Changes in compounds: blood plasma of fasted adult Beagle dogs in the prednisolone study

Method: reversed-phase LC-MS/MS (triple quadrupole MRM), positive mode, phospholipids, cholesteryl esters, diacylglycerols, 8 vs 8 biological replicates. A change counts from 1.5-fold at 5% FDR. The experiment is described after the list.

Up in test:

| molecule | factor |
| --- | --- |
| LPC 20:5 | 4.5-fold |
| PE 34:1 | 2.9-fold |
| CE 20:5 | 2.8-fold |
| PE 40:6 | 2.2-fold |
| LPC 22:6 | 2.1-fold |
| PE 36:1 | 2-fold |
| PE 38:6 | 1.8-fold |
| PC P-36:5 | 1.8-fold |
| PE P-16:0/22:6 | 1.7-fold |

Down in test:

| compound | factor |
| --- | --- |
| PI 36:3 | 2.5-fold |
| PI 38:5 | 2.5-fold |
| PI 40:5 | 2.4-fold |
| PI 38:3 | 2.4-fold |
| PI 36:4 | 2.3-fold |
| LPC 19:0 | 2.2-fold |
| PI 38:4 | 2.2-fold |
| PI 34:2 | 2-fold |
| PI 40:4 | 2-fold |
| PI 32:1 | 1.9-fold |
| PI 34:1 | 1.9-fold |
| PI 36:2 | 1.9-fold |
| PC 39:5 | 1.8-fold |
| PC 37:4 | 1.7-fold |
| PI 36:1 | 1.6-fold |
| PC 38:2 | 1.5-fold |
| PC 35:2 | 1.5-fold |
| PC 31:1 | 1.5-fold |
| PC 32:2 | 1.5-fold |
| PC 35:1 | 1.5-fold |

The two groups: prednisolone (3 days) vs before treatment. Adult Beagle dogs received 50 mg of prednisolone, a synthetic glucocorticoid, orally twice daily for three days. Fasted plasma was collected before the first dose and 12 hours after the last. Glycerophospholipids, cholesteryl esters and diacylglycerols were quantified by targeted triple-quadrupole LC-MS/MS. The same dogs were sampled at both time points.

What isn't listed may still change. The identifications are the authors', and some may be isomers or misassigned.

Phosphatidylinositols fall across nearly all chain compositions, from PI 32:1 to PI 40:5. Species carrying eicosapentaenoic or docosahexaenoic acid rise, including LPC 20:5, CE 20:5, LPC 22:6, PE 38:6 and PE 40:6.